**UPP1, Uridine phosphorylase 1 in Felis catus**

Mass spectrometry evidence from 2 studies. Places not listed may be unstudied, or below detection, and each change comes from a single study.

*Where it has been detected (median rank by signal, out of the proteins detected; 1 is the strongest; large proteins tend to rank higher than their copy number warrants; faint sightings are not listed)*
  renal cortex — no. 750 of 2600 (1 study)
  renal medulla — no. 830 of 2400 (1 study)
  connective tissue — no. 1100 of 1800 (1 study)